== NT5C3B (5'-nucleotidase), Sus scrofa ==

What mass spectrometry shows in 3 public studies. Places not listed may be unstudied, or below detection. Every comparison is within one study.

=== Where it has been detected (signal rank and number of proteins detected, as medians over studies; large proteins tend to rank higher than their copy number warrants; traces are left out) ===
  liver  no. 3000 of 5600 (1 study)
  pancreas  no. 4000 of 6000 (1 study)
  pancreatic ductal organoids  no. 5600 of 8300 (1 study)